## A2NX49 (Acetyl-CoA carboxylase 1) in Homo sapiens

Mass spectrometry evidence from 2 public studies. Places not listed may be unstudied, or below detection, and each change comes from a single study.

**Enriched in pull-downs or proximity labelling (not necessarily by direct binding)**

• RNA pull-downs from nuclear extract of human cultured cells | AMANZI G RNA pull-down vs sense control RNA pull-down | quantified only in AMANZI G (n=3)
• streptavidin pull-downs of BioID-labelled proteins from human Flp-In T-REx 293 cells | PIH1D1 BioID vs EGFP BioID, with FBS | 4x (n=3)
• streptavidin pull-downs of BioID-labelled proteins from human Flp-In T-REx 293 cells | PIH1D1 BioID vs EGFP BioID, starvation | 3.3x (n=3)